Title: Sgsm3 Small G protein signaling modulator 3 in Mus musculus

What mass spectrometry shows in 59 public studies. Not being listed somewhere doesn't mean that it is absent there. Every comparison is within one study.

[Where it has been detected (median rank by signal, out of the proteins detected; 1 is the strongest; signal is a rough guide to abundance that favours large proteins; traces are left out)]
Paneth cells (Mus musculus with Salmonella enterica); no. 360 of 4600 (1 study)
Paneth cells; no. 380 of 4600 (1 study)
colon epithelium (Mus musculus with Citrobacter rodentium); no. 990 of 6300 (1 study)
proximal colon; no. 1400 of 5900 (1 study)
distal colon; no. 1600 of 6000 (1 study)
colon epithelial cells; no. 1500 of 5800 (4 studies, 820 to 2600)
sublingual gland; no. 1500 of 3900 (1 study)
MIN6 cells; no. 2300 of 8300 (1 study)
spermatocytes; no. 2200 of 7000 (1 study)
submandibular gland; no. 1600 of 3900 (1 study)
large intestine; no. 2300 of 7300 (1 study)
pancreas; no. 2400 of 7400 (2 studies, 2200 to 2600)
intestinal epithelial cells; no. 2400 of 7300 (1 study)
pancreatic islets; no. 2400 of 7200 (4 studies, 2200 to 3100)
gastric epithelial cells; no. 2200 of 4400 (1 study)
mini-oocytes; no. 2600 of 6000 (1 study)
colon; no. 2700 of 6100 (6 studies, 1600 to 4300)
cortical neurons; no. 3200 of 8600 (1 study)
pancreatic cancer organoids; no. 2800 of 5100 (1 study)
ileum; no. 3200 of 6100 (1 study)
testis; no. 3900 of 8600 (3 studies, 3000 to 5700)
Neuro-2a cells; no. 3600 of 7200 (2 studies, 3100 to 4200)
colon (Mus musculus with Citrobacter rodentium); no. 3000 of 4700 (1 study)
CD8+ T cells; no. 3900 of 7700 (1 study)
full-grown oocytes; no. 2900 of 4200 (1 study)
striatum; no. 4300 of 8800 (1 study)
stomach; no. 4000 of 7700 (3 studies, 3100 to 4300)
round spermatids; no. 4100 of 7000 (1 study)
cortex; no. 4000 of 6700 (1 study)
NSC-34 cells; no. 4000 of 6300 (1 study)
brain; no. 4800 of 8600 (4 studies, 3900 to 5300)
spinal cord; no. 4400 of 6900 (1 study)
cerebral cortex; no. 5000 of 8600 (1 study)
embryonic stem cells; no. 4700 of 7200 (1 study)
hippocampus; no. 4900 of 7700 (3 studies, 4700 to 5000)
dorsal root ganglion; no. 5400 of 8800 (2 studies, 4900 to 5800)
Hepa 1-6 cells; no. 5100 of 7800 (1 study)
C2C12 cells; no. 4900 of 7200 (1 study)
thalamus; no. 5700 of 8800 (1 study)
embryonic fibroblasts; no. 5800 of 9000 (1 study)
lung; no. 6800 of 9700 (1 study)

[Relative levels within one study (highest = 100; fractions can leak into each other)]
large intestine 100, stomach 66, brain 32, lung 29

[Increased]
LPS + IL-4 stimulation vs naive, in primary B cells from mouse lymph nodes, activated in culture: 6.6x (n=3)
Lrrc58 siRNA A vs scramble siRNA, in primary hepatocytes isolated from mouse liver, cultured: 2.9x (n=5)
Lrrc58 siRNA B vs scramble siRNA, in primary hepatocytes isolated from mouse liver, cultured: 2x (n=5)
450 mOsm/l medium vs 350 mOsm/l control, both at 37 °C, in quiescent primary lung fibroblasts from mice, grown to confluence in culture: 1.4x (n=2)
4F mini-oocytes (day 21) vs in vivo fully grown oocytes, in oocyte-like cells (mini-oocytes) induced in culture from mouse embryonic stem cells vs fully grown oocytes collected from ovaries of mice: 2.1x (n=3)
8F mini-oocytes (day 21) vs in vivo fully grown oocytes, in oocyte-like cells (mini-oocytes) induced in culture from mouse embryonic stem cells vs fully grown oocytes collected from ovaries of mice: 1.9x (n=3)
Psmb7 knockout vs ROSA control knockout, untreated, in RAW264.7-Dox-Cas9 mouse macrophage cells with Cas9 induced by doxycycline: 2.7x (n=3)
Psmb7 knockout vs ROSA control knockout, both stimulated with LPS, in RAW264.7-Dox-Cas9 mouse macrophage cells with Cas9 induced by doxycycline: 1.8x (n=3)
round spermatids vs late diplotene spermatocytes, in sorted male germ cells from mouse testis: 1.8x (n=3)
early diplotene vs late pachytene spermatocytes, in sorted male germ cells from mouse testis: 4.5x (n=3)

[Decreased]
epithelial Dhps deletion vs floxed control, both infected with Citrobacter rodentium, in isolated colonic epithelial cells of mice: 2.5x (n=3)
zygotene vs leptotene spermatocytes, in sorted male germ cells from mouse testis: 2.2x (n=3)
early pachytene vs zygotene spermatocytes, in sorted male germ cells from mouse testis: 3.7x (n=3)